**Homo sapiens MALSU1 (Mitochondrial assembly of ribosomal large subunit protein 1)**

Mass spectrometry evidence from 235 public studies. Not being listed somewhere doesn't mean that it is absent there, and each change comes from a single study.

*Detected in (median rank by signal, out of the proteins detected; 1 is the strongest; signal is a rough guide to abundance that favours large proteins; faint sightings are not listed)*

* H1975 cells: #1300 of 3000 (1 study)
* LS174T cells: #2000 of 6000 (1 study)
* ERα-CALUX cells: #1900 of 4700 (1 study)
* H460 cells: #1500 of 3000 (1 study)
* skeletal muscle fibers: #1400 of 2400 (1 study)
* colorectal cancer organoids: #2300 of 6200 (1 study)
* 22Rv1 cells: #2500 of 6700 (3 studies, 2400 to 3200)
* OMM2.3 cells: #1800 of 3300 (1 study)
* MelJuSo cells: #2600 of 6700 (1 study)
* PEO1 cells: #2600 of 6300 (1 study)
* BT12 cells: #1600 of 2400 (1 study)
* DAOY cells: #2800 of 7000 (1 study)
* NCI-H660 cells: #3400 of 9500 (1 study)
* soleus muscle: #2700 of 5800 (1 study)
* OV231 cells: #3000 of 7200 (1 study)
* SK-BR-3 cells: #2100 of 3200 (1 study)
* lung: #2500 of 4700 (1 study)
* Huh7 xenograft tumor (Homo sapiens with Mus musculus): #2500 of 4400 (1 study)
* Ewing sarcoma cells: #3200 of 7300 (1 study)
* VCaP cells: #3200 of 7100 (1 study)
* jejunal enteroids: #3200 of 6700 (1 study)
* Huh7 cells (Homo sapiens with Severe acute respiratory syndrome coronavirus 2): #3400 of 7600 (1 study)
* LNCaP cells: #3200 of 6600 (3 studies, 3100 to 4200)
* PNT1A cells: #3000 of 5300 (1 study)
* lymphoma cell lines: #3900 of 9100 (1 study)
* induced pluripotent stem cells: #3700 of 7900 (6 studies, 1600 to 4500)
* T cells: #2800 of 4400 (1 study)
* A431/CCKBR cells: #2500 of 3500 (1 study)
* K562 cells: #3600 of 7500 (5 studies, 2800 to 5500)
* OCI-AML3 cells: #2800 of 4300 (1 study)
* HEK293T cells: #3500 of 7000 (15 studies, middle half 3000 to 4400)
* HSMM-C3 cells: #2700 of 4100 (1 study)
* HL-60 cells: #3200 of 5800 (2 studies, 2900 to 3500)
* Panc-1 cells: #3900 of 8400 (3 studies, 2900 to 5400)
* HepAD38 cells: #2800 of 4400 (1 study)
* TT cells: #3800 of 8100 (1 study)
* jejunal enterocytes: #3400 of 6200 (1 study)
* 293T cells: #3700 of 7600 (1 study)
* H441 cells: #3800 of 7600 (1 study)
* proximal tubular epithelial cells: #3400 of 6400 (1 study)
* HMC3 cells: #3900 of 8100 (2 studies, 3300 to 4600)
* OCI-AML2 cells: #2900 of 4400 (1 study)
* cardiac organoids: #2700 of 3900 (1 study)
* prostate cancer cells: #4000 of 8400 (2 studies, 3900 to 4100)
* embryonic stem cells: #4200 of 9000 (3 studies, 3800 to 5000)
* 293T cells (Homo sapiens with Severe acute respiratory syndrome coronavirus 2): #3900 of 7600 (1 study)
* A549-ACE2 cells (Homo sapiens with Severe acute respiratory syndrome coronavirus 2): #3400 of 5700 (1 study)
* colon cancer cells: #3600 of 6100 (1 study)
* iPSC-derived cardiomyocytes: #4200 of 8500 (2 studies, 4000 to 4400)
* U1 cells (Homo sapiens with Human immunodeficiency virus 1): #3700 of 6400 (1 study)
* HepG2 cells: #4000 of 7800 (12 studies, middle half 3400 to 4700)
* U2OS cells: #4000 of 7400 (5 studies, 2800 to 5800)
* MDA-MB-231 cells: #4400 of 9300 (5 studies, 4100 to 6100)
* CD4+ CAR-T cells: #3300 of 5100 (1 study)
* OV81.2 cells: #3900 of 7200 (1 study)
* U-87 MG cells: #4100 of 7900 (2 studies, 3900 to 4400)
* N/TERT-1 keratinocytes: #3900 of 6900 (1 study)
* EBC-1 cells: #3300 of 5000 (2 studies, 1800 to 4800)
* MIA PaCa-2 cells: #3900 of 6900 (2 studies, 3200 to 4700)
* Caco-2 cells (Homo sapiens with Severe acute respiratory syndrome coronavirus 2): #3300 of 4900 (1 study)
* SUM159PT cells: #3500 of 5500 (1 study)
* A549 cells (Homo sapiens with Human adenovirus C serotype 5): #3500 of 5600 (1 study)
* placenta barrier model: #4000 of 7000 (1 study)
* HCT116 cells: #3800 of 6300 (15 studies, middle half 3300 to 4100)
* Huh7 cells (Homo sapiens with SARS coronavirus): #3800 of 6500 (1 study)
* OVCAR-3 cells: #4100 of 7300 (1 study)
* CD4+ T cells: #4200 of 7700 (1 study)
* A549-ACE2 cells: #3800 of 6000 (2 studies, 3500 to 4200)
* SK-N-BE(2) cells (Homo sapiens with Human alphaherpesvirus 3): #3700 of 5600 (1 study)
* Huh7 cells: #4300 of 7400 (6 studies, 3300 to 7100)
* GAMG cells: #4300 of 7400 (1 study)
* SU.86.86 cells: #4400 of 7900 (1 study)
* GSC456 glioblastoma stem cells: #4200 of 7000 (1 study)
* DLD-1 cells: #4700 of 8900 (3 studies, 2900 to 6500)
* PC-3 cells: #4300 of 7200 (6 studies, 3300 to 4500)
* T47D cells: #4200 of 6900 (1 study)
* BT-549 cells: #4200 of 7000 (1 study)
* HEK293 cells: #4300 of 7200 (17 studies, middle half 3700 to 4900)
* SW1463 cells: #4700 of 8600 (1 study)
* SW480 cells: #4700 of 8500 (1 study)
* mobilized peripheral blood CD34+ cells: #4700 of 8300 (1 study)
* iPSC-derived myoblasts: #3900 of 5700 (1 study)
* RKO cells: #4400 of 7200 (2 studies, 3900 to 4900)
* A2780 cells: #4500 of 7600 (2 studies, 4000 to 5000)
* A549-ACE2 cells (Homo sapiens with Severe acute respiratory syndrome-related coronavirus): #3900 of 5700 (1 study)
* A549 cells: #4600 of 7900 (11 studies, middle half 4100 to 5100)
* SK-MEL-2 cells: #4200 of 6600 (1 study)
* jejunal mucosa: #4200 of 6400 (1 study)
* SK-N-BE(2) cells: #3900 of 5600 (1 study)
* A375R cells: #3900 of 5600 (1 study)
* MM6 cells: #4000 of 5900 (1 study)
* WM239A cells: #4400 of 7200 (1 study)
* U937 cells: #4200 of 6400 (1 study)
* SH-SY5Y cells: #4900 of 8600 (8 studies, middle half 4300 to 5400)
* HAP1 cells: #4700 of 7800 (4 studies, 2500 to 5500)
* induced neurons: #4700 of 8000 (2 studies, 3600 to 5800)
* AML cells: #4100 of 6000 (1 study)
* SD-1 cells: #4000 of 5700 (1 study)
* left ventricle: #4300 of 6700 (2 studies, 3600 to 5000)
* SW620 cells: #4500 of 7200 (1 study)
* HT-1080 cells: #4900 of 8500 (2 studies, 4600 to 5300)
* RD cells: #4700 of 7700 (2 studies, 3500 to 5900)
* aortic endothelial cells: #4900 of 8600 (1 study)
* NB4 cells: #4100 of 6000 (1 study)
* A673 cells: #4300 of 6300 (1 study)
* BLM cells: #4700 of 7700 (1 study)
* PSN1 cells: #5100 of 8900 (1 study)
* MCF10A cells: #4600 of 7200 (3 studies, 3300 to 6100)
* iPSC-derived cardiac cells: #4500 of 6800 (1 study)
* NCI-H1975 cells: #4800 of 7900 (1 study)
* AGS cells: #4400 of 6500 (2 studies, 3600 to 5200)
* LS1034 cells: #4900 of 7900 (1 study)
* MM.1S cells: #4600 of 6900 (4 studies, 2200 to 5400)
* iPSC-derived neurons: #4500 of 6600 (1 study)
* brain endothelial cells: #5100 of 8500 (1 study)
* colon goblet cells: #4500 of 6800 (1 study)
* TEX cells: #4600 of 6800 (1 study)
* IMR-90 cells: #4800 of 7500 (1 study)
* KYSE-270 cells: #5100 of 8300 (1 study)
* SK-MEL-28 cells: #5800 of 11000 (1 study)
* gastric cancer cell lines: #4800 of 7500 (1 study)
* ARPE-19 cells: #5100 of 8300 (1 study)
* MEL202 R625G-DEG cells: #5000 of 7900 (1 study)
* HUVEC: #5200 of 8500 (1 study)
* NCI-H2030 cells: #5000 of 7900 (1 study)
* MCF7 cells: #5100 of 8300 (5 studies, 3900 to 5700)
* leukemic stem/progenitor cells: #5000 of 7800 (1 study)
* A431 cells: #5100 of 7900 (1 study)
* Ishikawa cells: #4700 of 6800 (1 study)
* T-REx-293 cells: #5400 of 8900 (1 study)
* HaCaT cells: #5200 of 8400 (1 study)
* hTERT RPE-1 cells: #4800 of 7100 (1 study)
* embryoid bodies: #5400 of 9000 (1 study)
* SK-MEL-147 cells: #5200 of 8000 (1 study)
* MDA-MB-468 cells: #5500 of 8800 (2 studies, 4300 to 6600)
* kidney endothelial cells: #5400 of 8500 (1 study)
* cultured cancer cells: #5400 of 8300 (1 study)
* blood outgrowth endothelial cells: #5400 of 8300 (1 study)
* lung endothelial cells: #5500 of 8500 (1 study)
* cardiac endothelial cells: #5500 of 8400 (1 study)
* A549 cells (Homo sapiens with Influenza A virus): #5500 of 8600 (3 studies, 3700 to 5900)
* kidney tubular epithelial cells: #5900 of 9200 (1 study)
* liver endothelial cells: #5600 of 8400 (1 study)
* LS180 cells: #6400 of 11000 (1 study)
* Mast97 cells: #5800 of 8700 (1 study)
* D283 Med cells: #6100 of 9600 (1 study)
* LPS141 cells: #5700 of 8200 (1 study)
* MAST109 cells: #5900 of 8700 (1 study)
* foreskin fibroblasts: #6000 of 9000 (1 study)
* 1321N1 cells: #6600 of 11000 (1 study)
* glioblastoma cells: #6000 of 8700 (2 studies, 5000 to 7100)
* colorectal tumor: #6600 of 10000 (1 study)
* SNU-C5 cells (Homo sapiens with Escherichia coli): #6400 of 9100 (1 study)

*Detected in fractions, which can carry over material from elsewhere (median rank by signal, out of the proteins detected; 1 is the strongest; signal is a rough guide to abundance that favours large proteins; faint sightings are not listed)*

* HEK293T cells, mitoribosomes: #110 of 580 (1 study)
* HEK293 cells, mitochondria: #1200 of 4800 (2 studies, 730 to 1600)
* IMR-90 cells, soluble fraction: #2100 of 7100 (1 study)

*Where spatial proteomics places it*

* mitochondrion: NCI-H1975 cells, Flp-In 293 cells, MRC-5 cells, U2OS cells, HEK293 cells, iNeurons
* mitochondrial matrix: HCC827 cells, NCI-H322 cells

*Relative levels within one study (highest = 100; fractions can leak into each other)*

* biliary tract cancer cell lines 100, bone cancer cell lines 99, endometrium cancer cell lines 81, prostate cancer cell lines 78, down to haematopoietic and lymphoid cancer cell lines 31
* SK-BR-3 cells 100, BT-549 cells 72, HCC1937 cells 62, HCC1569 cells 59, down to MCF7 cells 37
* CAL-51 cells 100, MDA-MB-157 cells 79, T47D cells 78, SUM149PT cells 71, down to BT-20 cells 47
* TT cells 100, SU.86.86 cells 66, KYSE-270 cells 43, COR-L24 cells 27
* PH5CH-LTm cells 100, Hep3B cells 36, HuH-1 cells 34, PH5CH cells 25, down to PLC/PRF/5 cells 10

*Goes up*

* TNFa-mix vs untreated [human Caco-2 cells]: 2.1x (n=6)
* 10-fold excess cysteine vs complete medium (24 h) [human HEK293T cells]: 2.5x (n=4)
* HCMV infection (72 h) vs mock, in wild-type cells [human HFF-1 foreskin fibroblasts]: 1.8x (n=4)
* Torin2 (24 h) vs DMSO [human HMC3 microglial cells]: 1.6x (n=3)
* iPSC 201B7 vs parental dermal fibroblasts [human induced pluripotent stem cells 201B7 vs human dermal fibroblasts HDF1388 in culture]: 1.7x (n=3)
* day 17 of differentiation vs day 0 iPSCs [human Ff-I01 iPSCs differentiated into hepatocyte-like cells in 2D culture]: 1.6x (n=2)
* LNCaP prostate cancer cells vs benign RWPE-1 cells, both in MEM [human LNCaP prostate cancer cells vs human RWPE-1 benign prostate epithelial cells]: 1.7x (n=3)
* E14 (1 µM, 18 h) vs DMSO [human MM.1S multiple myeloma cells]: 1.6x (n=4)
* 10-fold excess cysteine vs complete medium (24 h) [human SKBR3 cells]: 2.2x (n=3)
* H2O2 (60 min) vs untreated [chromatin fraction of human U2OS cells]: 1.7x (n=4)
* TBXT-inhibiting DARPin D4 vs control DARPin E3_5, both with non-targeting sgRNA [human UM-Chor1 chordoma cells expressing Cas9]: 1.7x (n=3)
* TBXT-inhibiting DARPin D4 vs control DARPin E3_5, both with IGFBP3 knockout [human UM-Chor1 chordoma cells expressing Cas9]: 1.5x (n=3)

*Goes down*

* gefitinib (48 h) vs untreated, both with control siRNA [human A431 epidermoid carcinoma cells]: 1.4x (n=3)
* 3D culture vs 2D adherent culture, control shGFP cells [human A673 Ewing sarcoma cells]: 1.3x (n=3)
* LPS (24 h) vs untreated [differentiated polarized monolayers of human ARPE-19 cells]: 1.4x (n=3)
* SARS-CoV-2 infection (24 h) vs mock [human Calu-3 cells]: 1.7x (n=3)
* IMT1 (48 h) vs untreated [cultured human cancer cells]: 2.5x (n=5)
* IMT1 (96 h) vs untreated [cultured human cancer cells]: 3.7x (n=5)
* INCB054329 vs vehicle in DSP-corrected organoids [human pluripotent stem cell-derived cardiac organoids (DM-matured) with corrected DSP gene]: 2.2x (n=4)
* FBL knockdown vs scrambled control, 96 h [cultured human cells]: 1.3x (n=3)
* embryoid body differentiation vs undifferentiated stem cells [embryoid bodies differentiated from human HS980 embryonic stem cells vs human HS980 embryonic stem cells]: 1.3x (n=3)
* MFN2 knockout vs wild type [human HEK293 cells]: 1.5x (n=5)
* COX6B1 knockout vs wild type [human HEK293 cells]: 2.5x (n=3)
* ATP5F1B knockout vs wild type [human HEK293 cells]: 2.1x (n=3)
* SDHA knockout vs control [human HEK293 cells]: 1.8x (n=3)
* hypoxia (1% O2, 1 week) vs normoxia (21% O2) [human HEK293 wild-type cells]: 1.8x (n=3)
* chronic heat stress 39 °C for 1 day vs 37 °C, Hsp90α knockout [human HEK293T cells]: 1.6x (n=3)
* chronic heat stress 39 °C for 4 days vs 37 °C, Hsp90α knockout [human HEK293T cells]: 2x (n=3)
* chronic heat stress 39 °C for 1 day vs 37 °C, Hsp90β knockout [human HEK293T cells]: 1.6x (n=3)
* DMAC1 knockout vs wild type [human HEK293T cells]: 1.5x (n=3)
* induced hepatocytes vs iPSCs, both control [induced hepatocytes differentiated from human iPSCs in culture vs human induced pluripotent stem cells]: 1.6x (n=5)
* Ngn2-induced neurons (18 days) vs hiPSCs [human hiPSC-derived Ngn2-induced neurons vs human hiPSCs]: 2.4x (n=2)
* day 6 vs day 0 of neuronal differentiation [H9 human embryonic stem cells differentiating into induced neurons by NGN2 induction]: 1.4x (n=2)
* day 8 vs day 0 of neuronal differentiation [H9 human embryonic stem cells differentiating into induced neurons by NGN2 induction]: 1.4x (n=2)
* day 10 vs day 0 of neuronal differentiation [H9 human embryonic stem cells differentiating into induced neurons by NGN2 induction]: 1.7x (n=2)
* day 12 vs day 0 of neuronal differentiation [H9 human embryonic stem cells differentiating into induced neurons by NGN2 induction]: 2.4x (n=2)
* day 7 of neuronal induction vs undifferentiated iPSCs [human iPSC-derived cells carrying doxycycline-inducible NGN2, cultured feeder-free]: 3.1x (n=3)
* day 14 of neuronal induction vs undifferentiated iPSCs [human iPSC-derived cells carrying doxycycline-inducible NGN2, cultured feeder-free]: 2.5x (n=3)
* day 4 of differentiation vs day 0 iPSCs [human Ff-I01 iPSCs differentiated into hepatocyte-like cells in 2D culture]: 1.9x (n=2)
* day 9 of differentiation vs day 0 iPSCs [human Ff-I01 iPSCs differentiated into hepatocyte-like cells in 2D culture]: 1.6x (n=3)
* GC7 vs untreated [human LNCaP prostate cancer cells]: 3.1x (n=3)
* day 15 of differentiation vs day 0, wild type [human LUHMES cells differentiated towards neurons in culture]: 4.5x (n=3)
* 100 nM crenolanib vs DMSO control [human MOLM-14 acute myeloid leukemia cells]: 1.4x (n=3)
* crenolanib plus HPI-1 combination vs DMSO control [human MOLM-14 acute myeloid leukemia cells]: 1.6x (n=3)
* IFN-γ (48 h) vs no IFN-γ, both with negative control siRNA [human NCI-H1944 lung adenocarcinoma cells]: 1.5x (n=3)
* compound T (48 h) vs DMSO [human PC3 cells]: 1.7x (n=3)
* STAU1 knockdown vs control [human RD embryonal rhabdomyosarcoma cells]: 1.6x (n=3)
* day 3 vs day 0 of neuronal induction, 2D culture [human ReNcell neural stem cells differentiated into neurons]: 2.5x (n=2)
* day 8 vs day 0 of neuronal induction, 2D culture [human ReNcell neural stem cells differentiated into neurons]: 2x (n=2)
* day 18 vs day 0 of neuronal induction, 2D culture [human ReNcell neural stem cells differentiated into neurons]: 1.8x (n=2)
* 10 µM TBBPA vs DMSO (8 days) [in vitro differentiated human SGBS adipocytes]: 2.3x (n=4)
* 10 µM TCBPA vs DMSO (8 days) [in vitro differentiated human SGBS adipocytes]: 1.6x (n=4)
* DOT1L inhibitor plus EZH2 inhibitor vs DMSO [human SU-DHL-6 diffuse large B cell lymphoma cells]: 2.1x (n=4)
* DON vs untreated [human U1 promonocytic cells latently infected with HIV-1]: 2x (n=3)
* DON plus prostratin vs untreated [human U1 promonocytic cells latently infected with HIV-1]: 2.1x (n=3)
* temozolomide for 6 days vs untreated [human U251 glioblastoma cells under continuous temozolomide treatment]: 4.1x (n=5)
* temozolomide for 10 days vs untreated [human U251 glioblastoma cells under continuous temozolomide treatment]: 2.4x (n=5)
* DON plus prostratin vs untreated [human U937 promonocytic cells]: 1.3x (n=3)
* aging vs control [human WI-38 fibroblast cells]: 1.8x

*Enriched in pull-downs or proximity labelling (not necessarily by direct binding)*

* NDUFAB1-FLAG pull-down vs wild-type control pull-down [anti-FLAG pull-downs from human HEK293T cells]: 15x (n=3)
* GTPBP5::FLAG pull-down vs control HEK293T FLAG pull-down [anti-FLAG pull-downs from mitochondria of human HEK293T Flp-In T-REx cells]: quantified only in GTPBP5::FLAG bait (n=2)

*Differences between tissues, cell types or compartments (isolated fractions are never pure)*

* membrane/organelle fraction vs cytosol, resting cells [Homo sapiens CD4+ T cells]: 34x higher (n=3)
* nucleus vs whole cell input [human neural stem cells]: 1.6x lower (n=4)
* nucleus vs cytosol [human neural stem cells]: 1.7x lower (n=4)